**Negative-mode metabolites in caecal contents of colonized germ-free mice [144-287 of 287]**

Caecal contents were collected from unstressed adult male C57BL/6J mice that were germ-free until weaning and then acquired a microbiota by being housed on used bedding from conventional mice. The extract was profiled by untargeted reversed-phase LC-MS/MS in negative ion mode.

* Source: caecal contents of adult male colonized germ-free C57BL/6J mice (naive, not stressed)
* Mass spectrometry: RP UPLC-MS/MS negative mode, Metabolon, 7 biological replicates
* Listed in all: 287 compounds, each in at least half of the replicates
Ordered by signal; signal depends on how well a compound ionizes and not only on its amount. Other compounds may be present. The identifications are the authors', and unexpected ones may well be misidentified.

* Dehydrolithocholic acid
* 3-Hydroxydecanoic acid
* MGMG 18:2 (tentative)
* N-Acetyltaurine
* MG 14:0
* Leucylglycine
* LPS 16:0 (tentative)
* FA 12:2 (tentative)
* LPA 18:2 (tentative)
* LPA 18:0
* 3-Deoxy-D-manno-octulosonic acid
* Erythrose
* 3-Dehydrocholic acid
* Phenylacetic acid
* Indolepropionic acid
* N-Acetyltryptophan
* FA 12:1
* Naringenin
* Sinapic acid
* N-Acetylpyrraline
* Kynurenic acid
* Lactobacillic acid
* N-Formylphenylalanine
* Hexadecanedioic acid
* 2-Methylcitric acid or Homocitric acid
* 2-Hydroxyisocaproic acid
* DGMG 16:0 (tentative)
* 3-(3-Hydroxyphenyl)propionic acid sulfate
* LPE 18:0 (tentative)
* N-Acetylphenylalanine
* Phenyllactic acid
* FA 16:1;DC (tentative)
* 3-(4-Hydroxyphenyl)propionic acid
* 1-Kestose
* 4-Hydroxybenzoic acid
* DGMG 18:2 (tentative)
* 4-Hydroxycinnamic acid
* Taurodeoxycholic acid
* FA 12:1;DC (tentative)
* N-Acetylvaline
* Indoleacetic acid
* gamma-Glutamylleucine
* Valerylglycine
* Enterolactone sulfate
* N-delta-Acetylornithine
* LPI 18:2 (tentative)
* Isovalerylglycine
* 3'-GMP
* FMN
* 6-Oxopiperidine-2-carboxylic acid
* N-Acetylisoleucine
* N-Acetylleucine
* 3-Hydroxydodecanoic acid
* 4-Thiouracil
* I-Urobilinogen
* 4-Methylthio-2-oxobutanoic acid
* Soyasaponin III
* 2-Hydroxy-3-methylvaleric acid
* FA 16:3
* gamma-Glutamylisoleucine (tentative)
* N-Acetyltyrosine
* 8-Hydroxyoctanoic acid
* 3-Indoleglyoxylic acid
* 3,4-Dihydroxybenzoic acid
* Tetradecanedioic acid
* Guanosine 2',3'-cyclic phosphate
* Phenol sulfate
* Digalactosylglycerol (tentative)
* Ethyl alpha-glucopyranoside
* 3-Hydroxysebacic acid
* Glycocholic acid sulfate
* 3'-UMP
* LPC 16:0 (tentative)
* CpU (tentative)
* Catechol sulfate
* 3-Hydroxydodecanedioic acid (tentative)
* 3-Hydroxybehenic acid (tentative)
* Equol sulfate
* 3-Hydroxyoctanoic acid
* UpU
* CpC (tentative)
* Isobutyrylglycine
* LPG 18:2 (tentative)
* Syringic acid
* Uridine 2',3'-cyclic phosphate
* Eicosanedioic acid
* 4-Hydroxybenzaldehyde
* Raffinose
* Tyrosol
* Taurochenodeoxycholic acid
* Vanillic acid
* FA 10:1
* Octadecadienedioic acid (tentative)
* Tyrosylglycine
* GpC
* FAD
* Hydroxyundecanedioic acid (tentative)
* 4-Chlorobenzoic acid
* Butyrylglycine
* N-Butyrylleucine
* Apigenin
* UpC (tentative)
* 7,12-Diketolithocholic acid
* Ethyl beta-glucopyranoside
* Docosanedioic acid
* N-Butyrylisoleucine
* 2-Aminophenol sulfate
* 3-Hydroxyhexanoic acid
* Indolelactic acid
* 2'-O-Methyluridine
* 2-Hydroxydecanoic acid
* Ferulic acid 4-sulfate
* Indole-3-carboxylic acid
* Hydroquinone sulfate
* Glycocholic acid
* O-Sulfotyrosine
* GpU
* Soyasaponin I
* 4-Hydroxyphenylacetic acid sulfate
* Chrysoeriol
* 3beta-Hydroxy-5-cholenoic acid
* CpG
* N-Acetylaspartylglutamic acid
* Genistein sulfate (tentative)
* Tauroursodeoxycholic acid
* Taurohyodeoxycholic acid
* Vanilloylglycine
* CpA
* Indoleacrylic acid
* UpG
* Dihydrocaffeic acid sulfate
* Pantethine
* 3'-AMP
* Dihydroferulic acid sulfate
* Vanillactic acid
* Phenylacetylglutamine
* Cinnamoylglycine
* Heptadecanedioic acid
* Glycomuricholic acid (tentative)
* N6-Carbamoylthreonyladenosine
* Tartronic acid
* beta-Citrylglutamic acid
* Soyasaponin II
* Hippuric acid